# Thr-Lys

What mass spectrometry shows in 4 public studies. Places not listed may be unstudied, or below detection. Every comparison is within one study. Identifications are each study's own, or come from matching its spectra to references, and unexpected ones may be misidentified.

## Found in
cultured cells (Eggerthella lenta): 1 study
cultured cells (Fusobacterium nucleatum): 1 study
liver (Homo sapiens): 1 study
intestinal lumen (Homo sapiens): 1 study
stool (Homo sapiens): 1 study
A549 cells (Homo sapiens): 1 study
A549 cells (Homo sapiens with Rickettsia parkeri): 1 study

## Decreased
48 h vs 6 h of growth in CHG medium, in anaerobic liquid cultures of Fusobacterium nucleatum (cells and medium): 1.8-fold (n=3)
48 h vs 6 h of growth in Gifu medium, in anaerobic liquid cultures of Fusobacterium nucleatum (cells and medium): 2.7-fold (n=3)